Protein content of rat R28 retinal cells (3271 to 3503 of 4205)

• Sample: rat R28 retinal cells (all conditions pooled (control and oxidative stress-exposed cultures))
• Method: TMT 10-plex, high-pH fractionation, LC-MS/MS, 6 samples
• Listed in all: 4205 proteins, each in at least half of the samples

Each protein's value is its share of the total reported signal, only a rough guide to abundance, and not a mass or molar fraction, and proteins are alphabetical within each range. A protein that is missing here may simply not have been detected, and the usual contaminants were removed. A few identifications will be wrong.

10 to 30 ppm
Abat (4-aminobutyrate aminotransferase, mitochondrial) [A0A8I6G7C5]; Abcd4 (Abcd4 protein) [Q5FWT4]; Abhd6 (Monoacylglycerol lipase ABHD6) [A0A8L2R9X1]; Acp1 (Low molecular weight phosphotyrosine protein phosphatase) [A0A8I5ZQW7]; Ado (2-aminoethanethiol dioxygenase) [A0A8I5ZWY4]; Aga (N(4)-(Beta-N-acetylglucosaminyl)-L-asparaginase) [A0A8I5ZKU5]; Ago1 (Argonaute RISC component 1) [A0A8I6G551]; Aida (LOC682999 protein) [B1WBV1]; Ak1 (nucleoside-diphosphate kinase) [A0A0G2K7Q6]; Akap10 (A-kinase-anchoring protein 10) [A0A8I5ZZM1]; Akap2 (A-kinase anchor protein 2) [A0A8I5Y1X4]; Akap9 (A-kinase-anchoring protein 9) [F1LPB4]; Ankrd11 (Ankyrin repeat domain-containing 11) [D3ZSU6]; Ankrd13a (Ankyrin repeat domain 13a) [Q5U313]; Anp32e (Acidic leucine-rich nuclear phosphoprotein 32 family member E) [A0A8I5ZK95]; Arfip2 (ADP-ribosylation factor interacting protein 2, isoform CRA_e) [A0A8I5ZUX2]; Arid4a (AT-rich interaction domain 4A) [A0A0G2K094]; Armcx4 (Armadillo repeat-containing, X-linked 4) [D3ZV39].
Ascc2 (Activating signal cointegrator 1 complex subunit 2) [D3ZPJ9]; Atf7 (Cyclic AMP-dependent transcription factor ATF-7) [A0A8I5Y7N1]; Atg9a (Autophagy-related protein 9) [A0A8I6A9Q8]; Atm (Serine-protein kinase ATM) [D4ACL8]; Atp2a1 (Calcium-transporting ATPase) [A0A8I5XUV7]; Atp5d (ATP synthase F1 subunit delta) [G3V7Y3]; Atp6v1d (V-type proton ATPase subunit D) [F7EUL0]; Atp8a1 (Phospholipid-transporting ATPase) [A0A8I6AVY6]; Atrn (Attractin) [A0A8I6AUX0]; B3glct (Beta 3-glucosyltransferase) [A0A8I6GKE1]; Bcam (Basal cell adhesion molecule) [A0A8I6AB76]; Bsdc1 (BSD domain-containing 1) [D4A3M7]; Bzw2 (eIF5-mimic protein 1) [A0A8I5ZSL9]; C19h1orf131 (Similar to RIKEN cDNA 0610039J04) [A0A8I6AKP9]; C1galt1 (Glycoprotein-N-acetylgalactosamine 3-beta-galactosyltransferase 1) [A0A8L2Q5I0]; Caap1 (Caspase activity and apoptosis inhibitor 1) [G3V6Y7]; Casc3 (Protein CASC3) [G3V793]; Ccm2 (CCM2 scaffold protein) [A0A8I6B6E1].
Cdk6 (Cyclin-dependent kinase 6) [F1MA87]; Cetn2 (Centrin 2) [G3V9W0]; Chek2 (CHK2 checkpoint homolog (S. pombe), isoform CRA_a) [Q9R019]; Chpf2 (Hexosyltransferase) [D4ADR5]; Chst14 (Carbohydrate sulfotransferase) [B2GV63]; Ciao1 (Probable cytosolic iron-sulfur protein assembly protein CIAO1) [A0A8L2UJ40]; Cmpk2 (Cytidine/uridine monophosphate kinase 2) [D3ZC63]; Cnot8 (poly(A)-specific ribonuclease) [Q5U2U9]; Coil (Coilin) [A0A8I5ZU31]; Crocc (Ciliary rootlet coiled-coil, rootletin) [D4AD05]; Ctbp1 (C-terminal-binding protein 1) [A0A8I5ZSG1]; Ctc1 (CST complex subunit CTC1) [D4A261]; Dcun1d5 (DCN1-like protein) [A0A8I6AJH3]; Dguok (Deoxyguanosine kinase) [D3ZDE4]; Dnajc21 (DnaJ heat shock protein family (Hsp40) member C21) [A0A0G2QC19]; Dnm3 (dynamin GTPase) [A0A8I6GCQ8]; Dpysl5 (Dihydropyrimidinase-related protein) [Q9JMG8]; Dtna (Dystrobrevin) [A0A8I6AQU5].
Duox1 (NAD(P)H oxidase (H2O2-forming)) [F1M6V7]; Echdc1 (Ethylmalonyl-CoA decarboxylase) [A0A8L2UIU5]; Eefsec (Eukaryotic elongation factor, selenocysteine-tRNA-specific) [A0A8I6AN39]; Egfr (Receptor protein-tyrosine kinase) [A0A8I5ZQB9]; Ensa (Alpha-endosulfine) [A0A8I6G7F4]; ENSRNOG00000069468 (IF rod domain-containing protein) [A0A8I6A244]; Eogt (EGF domain-specific O-linked N-acetylglucosamine transferase) [A0A0G2K4R9]; Epc1 (Enhancer of polycomb homolog) [A0A8I6G2P8]; Epn1 (Epsin-1) [A0A8I6GJL1]; Exoc1 (Exocyst complex component 1) [A0A8I5ZLJ5]; Faah (fatty acid amide hydrolase) [A0A8L2Q8I2]; Fam207a (Family with sequence similarity 207, member A) [Q5XII4]; Fam91a1 (Family with sequence similarity 91, member A1) [A0A8I6GDV8]; Fam98a (Protein FAM98A) [A0A8I6AJ42]; Fat1 (FAT atypical cadherin 1) [A0A8I6AQL3]; Fkbp11 (peptidylprolyl isomerase) [G3V7V5]; Fn3krp (protein-ribulosamine 3-kinase) [B2RYN1]; Fryl (FRY-like transcription coactivator) [A0A8I5ZTH4].
Fto (Alpha-ketoglutarate-dependent dioxygenase FTO) [B4F7E0]; Fut10 (Alpha-(1,3)-fucosyltransferase) [M0R8J2]; Galk1 (Galactokinase 1) [Q5RKH2]; Glce (heparosan-N-sulfate-glucuronate 5-epimerase) [D3ZIK0]; Glmn (Glomulin, FKBP-associated protein) [A0A0G2K255]; Glt8d3 (Glt8d3 protein) [B2RZ91]; Gmds (GDP-mannose 4,6-dehydratase) [Q3MHS7]; Gnpat (Dihydroxyacetone phosphate acyltransferase) [A0A8I5YBP7]; Gpr107 (Protein GPR107) [A0A8I6AC63]; Grhpr (Grhpr protein) [B0BN46]; Herc4 (Probable E3 ubiquitin-protein ligase HERC4) [A0A8I5ZWE9]; Hk2 (hexokinase) [A0A8I6GIL6]; Hoga1 (4-hydroxy-2-oxoglutarate aldolase, mitochondrial) [D4A2K1]; Imp3 (IMP3, U3 small nucleolar ribonucleoprotein, homolog (Yeast)) [B2RZ12]; Inafm1 (Coiled-coil domain-containing 9) [A0A8I5ZP04]; Insr (Tyrosine-protein kinase receptor) [A0A8I5ZMZ8]; Iqsec2 (IQ motif and Sec7 domain ArfGEF 2) [A0A8I6APH1]; Irf2bpl (Probable E3 ubiquitin-protein ligase IRF2BPL) [M0R567].
Itfg1 (Itfg1 protein) [Q5U355]; Itm2b (Integral membrane protein 2) [A0A8I5ZPB1]; Jag1 (Delta-like protein) [A0A8I6ASU4]; Kidins220 (Kinase D-interacting substrate 220 isoform 7) [A0A0H4SRI7]; Kif2c (Kinesin-like protein) [F1M457]; Kntc1 (Kinetochore associated 1 (Predicted)) [D3ZVJ3]; LOC100910143 (GPI ethanolamine phosphate transferase 2) [M0RDM7]; LOC100910427 (Mitochondrial translation release factor in rescue) [F1LWN5]; LOC683761 (RT1 class I, CE7) [D3ZLE6]; Lrrc16a (Capping protein regulator and myosin 1 linker 1) [F1M0N7]; Lsm4 (U6 snRNA-associated Sm-like protein LSm4) [A0A8I5ZZ77]; Malt1 (MALT1 paracaspase) [A0A8I6ARW3]; Map2k2 (Dual-specificity mitogen-activated protein kinase kinase 2) [A0A8I6AW22]; Mapkapk2 (non-specific serine/threonine protein kinase) [Q80ZF4]; March5 (Membrane-associated ring-CH-type finger 5) [A0A8I5YBR0]; Marveld2 (Occludin) [A0A8L2QZI9]; Mbtps1 (Membrane-bound transcription factor site-1 protease) [A0A8I5XW81]; Med4 (Mediator of RNA polymerase II transcription subunit 4) [A0A8L2QD52].
Memo1 (Protein MEMO1) [A0A8I5ZPZ0]; Mpp2 (MAGUK p55 subfamily member 2) [A0A8L2R7D6]; Mrpl10 (39S ribosomal protein L10, mitochondrial) [A0A8I6AAB4]; Mrpl20 (Mitochondrial ribosomal protein L20) [A0A8I6A063]; Mrpl30 (39S ribosomal protein L30, mitochondrial) [A0A8L2R012]; Mrpl55 (Mitochondrial ribosomal protein L55) [D3ZF99]; Msl1 (MSL complex subunit 1) [D3ZBD0]; Mtcl1 (Microtubule crosslinking factor 1) [D4A5D4]; Mtif2 (Mitochondrial translational initiation factor 2) [A0A8I5Y2H0]; Mtmr1 (Phosphatidylinositol-3,5-bisphosphate 3-phosphatase) [D3ZKK5]; Mtmr9 (Myotubularin-related protein 9) [Q8K3W5]; Mtrf1 (Mitochondrial translation release factor 1) [A0A1W2Q661]; Mxra8 (Matrix remodeling-associated protein 8) [A0A0G2KB26]; Naa25 (N-alpha-acetyltransferase 25, NatB auxiliary subunit) [A0A0G2K9Q3]; Nexn (Nexilin) [A0A8L2Q8C7]; Nhlrc3 (NHL repeat-containing 3) [A0A8I5ZKD4]; Nle1 (Notchless protein homolog 1) [F7FIP9]; Nmral1 (NmrA-like family domain-containing protein 1) [A0A0G2K5K3].
Nnmt (Nicotinamide N-methyltransferase) [A0A8I6A6E7]; Noa1 (MMR_HSR1 domain containing protein RGD1359460, isoform CRA_a) [A0A0G2K602]; Npepl1 (Aminopeptidase-like 1) [D4A3E2]; Nradd (Death domain-containing membrane protein NRADD) [A0A8L2QFJ0]; Nsmce4a (Non-structural maintenance of chromosomes element 4) [D3Z9K8]; Nt5c2 (Cytosolic purine 5-nucleotidase) [A0A8I6A1X9]; Ogfr (Opioid growth factor receptor) [F7EPP7]; Optn (Optineurin) [M0RAB4]; Osbpl11 (Oxysterol-binding protein) [A0A8I6A240]; Oxa1l (OXA1L, mitochondrial inner membrane protein) [D3ZRH1]; Oxr1 (Oxidation resistance protein 1) [A0A0G2KAL4]; P4ha3 (procollagen-proline 4-dioxygenase) [A0A8I6AKZ4]; Palm (Paralemmin-1) [A0A8I6G597]; Pbx2 (PBX homeobox 2) [Q6MG87]; Pdcd6 (Programmed cell death protein 6) [A0A8I5ZZI0]; Pdhx (Pdhx protein) [A0A0G2JZH8]; Pex3 (Peroxisomal assembly protein PEX3) [A0A8L2QAW4]; Pi4kb (Phosphatidylinositol 4-kinase beta) [A0A8I6ASK5].
Pik3c2a (Phosphatidylinositol 3-kinase, C2 domain containing, alpha polypeptide (Predicted), isoform CRA_a) [D3ZTF6]; Pikfyve (1-phosphatidylinositol-3-phosphate 5-kinase) [A0A8I6AAS9]; Pip4k2b (Phosphatidylinositol 5-phosphate 4-kinase type-2 beta) [A0A8I6A493]; Pkn2 (Serine/threonine-protein kinase N2) [A0A8I5ZV08]; Pkp2 (Pkp2 protein) [Q562C0]; Plk1 (Serine/threonine-protein kinase PLK) [A0A140TAD2]; Pole (DNA polymerase epsilon catalytic subunit) [D3Z8X4]; Ppat (Amidophosphoribosyltransferase) [A0A8I6A2E8]; Ppie (Peptidyl-prolyl cis-trans isomerase E) [A0A8I6ADY2]; Ppm1f (Protein phosphatase 1F) [B2RYP5]; Ppp1r21 (Protein phosphatase 1 regulatory subunit 21) [F1LYZ8]; Ppp2r2b (Serine/threonine-protein phosphatase 2A 55 kDa regulatory subunit B) [A0A8I6GIT0]; Prcp (Prolylcarboxypeptidase) [D4AA31]; Prepl (Prolyl endopeptidase) [A0A8L2UN13]; Prkcd (Protein kinase C delta type) [A0A140UHX0]; Prkci (PKC lambda protein) [Q9R1X8]; Ptk2 (non-specific protein-tyrosine kinase) [A0A8I5ZQM0]; Ptpn13 (Tyrosine-protein phosphatase non-receptor type 13) [A0A8I6A6L8].
Ptprf (protein-tyrosine-phosphatase) [A0A8I5ZVM7]; Ptprk (protein-tyrosine-phosphatase) [A5I9F0]; Racgap1 (Rac GTPase-activating protein 1) [B2GV02]; Rbm15b (RNA-binding motif protein 15B) [D3ZHD6]; Rbm4 (RBM4 protein) [A0A8J8YGL2]; Rbpj (Recombination signal-binding protein for immunoglobulin kappa J region) [A0A8I6AFG7]; Rcl1 (RNA 3'-terminal phosphate cyclase-like protein) [G3V7Z1]; Rfxap (Regulatory factor X-associated protein) [Q4KM44]; Rhbdf2 (Inactive rhomboid protein) [F1LWZ3]; Rhot1 (Mitochondrial Rho GTPase) [A1L1L6]; Ripor1 (Rho family-interacting cell polarization regulator 1) [A0A8I6B430]; Rngtt (mRNA-capping enzyme) [D3ZH30]; Rnpc3 (RNA-binding region-containing protein 3) [B2GV85]; Rsad2 (S-adenosylmethionine-dependent nucleotide dehydratase RSAD2) [A0A0H2UHF4]; Rsbn1 (Round spermatid basic protein 1) [D4A1U7]; Rtn4ip1 (Reticulon 4-interacting protein 1) [B2GUZ6]; Rwdd4 (RWD domain containing 4A, isoform CRA_a) [A0A0G2K617]; Samd4b (Sterile alpha motif domain-containing 4B) [D4A769].
Scaf8 (SR-related and CTD-associated factor 8) [A0A8I5XWQ5]; Scyl2 (SCY1-like pseudokinase 2) [D4A1Y0]; Sec24d (SEC24 homolog D, COPII coat complex component) [G3V9S9]; Sfxn2 (Sidoreflexin) [A0A8I6G419]; Sh3bp4 (SH3 domain-binding protein 4) [G3V8J0]; Sin3b (SIN3 transcription regulator family member B) [A0A8I6G8L9]; Slc16a3 (Solute carrier family 16 (Monocarboxylic acid transporters), member 3, isoform CRA_a) [B4F761]; Slc39a10 (Solute carrier family 39 (Zinc transporter), member 10 (Predicted), isoform CRA_a) [A0A1W2Q626]; Smad2 (Mothers against decapentaplegic homolog) [A0A8I5ZQC4]; Smurf2 (E3 ubiquitin-protein ligase) [A0A8I6A1F1]; Snx12 (PX domain-containing protein) [A0A096MJN6]; Soga1 (Suppressor of glucose, autophagy-associated 1) [A0A8I5ZZ05]; Stat2 (Signal transducer and activator of transcription) [Q5XI26]; Stk10 (non-specific serine/threonine protein kinase) [H9KVF6]; Stom (Stomatin) [A0A8I6GAW8]; Stx16 (Syntaxin 16) [A0A0G2K528]; Stx18 (Syntaxin-18) [A0A8L2Q3A3]; Stx8 (Syntaxin-8) [A0A8I5ZP38].
Stxbp2 (Syntaxin-binding protein 2) [G3V637]; Taf5 (TAF5 RNA polymerase II, TATA box binding protein (TBP)-associated factor (Predicted)) [D3ZH66]; Tatdn1 (TatD DNase domain-containing 1) [M0R6T1]; Tbc1d23 (TBC1 domain family member 23) [A0A8I6AAK0]; Tbc1d4 (TBC1 domain family, member 4) [D3Z881]; Tbl1x (Tbl1x protein) [A0A0G2JY80]; Tcf20 (Transcription factor 20) [D3ZG21]; Tmem115 (Transmembrane protein 115) [D3ZE59]; Tmem209 (Transmembrane protein 209) [A0A0G2K6U3]; Tmem41b (Transmembrane protein 41B) [A0A8I5ZMA9]; Tollip (Toll-interacting protein) [A0A8I6A889]; Tpst1 (Protein-tyrosine sulfotransferase) [Q6AYS9]; Trabd (Similar to RIKEN cDNA 5730502D15 gene (Predicted)) [D3ZML4]; Trip13 (Pachytene checkpoint protein 2 homolog) [A0A8I5Y057]; Ttc4 (Tetratricopeptide repeat domain 4) [Q5XI93]; Ttll12 (Tubulin tyrosine ligase-like 12) [D4A1Q9]; Tut4 (RNA uridylyltransferase) [A0A8I6GFX3]; Twf1-ps1 (ADF-H domain-containing protein) [A0A8L2QHU7].
Txnrd1 (thioredoxin-disulfide reductase) [R9PXU4]; Ube2o (Ubiquitin-conjugating enzyme E2O) [A0A8I6A0W6]; Ube4b (Ubiquitination factor E4B) [F1M8V2]; Uchl1 (Ubiquitin carboxyl-terminal hydrolase) [A0A8L2Q0S4]; Uggt2 (UDP-glucose glycoprotein glucosyltransferase 2) [A0A8I6GM60]; Usf1 (Transcription factor USF-1) [O35410]; Vamp8 (Vesicle-associated membrane protein 8) [F1LNT8]; Vasp (Vasodilator-stimulated phosphoprotein) [A0A0G2K9C0]; Vps41 (Vacuolar protein sorting-associated protein 41 homolog) [A0A8I6AQ35]; Vsig10 (V-set and immunoglobulin domain-containing 10) [A0A0G2K994]; Wrn (DNA helicase) [A0A8I6AI75]; Xpot (Exportin-T) [A0A8I6AHQ9]; Xylt2 (protein xylosyltransferase) [Q3KRD6]; Zbtb11 (Zinc finger and BTB domain containing 11 (Predicted)) [D3ZDP9]; Zdhhc17 (Palmitoyltransferase) [A0A8L2Q2M2]; Zfp609 (Zinc finger protein 609) [D4ACN4]; Zwilch (Protein zwilch) [A0A8I6AIC8].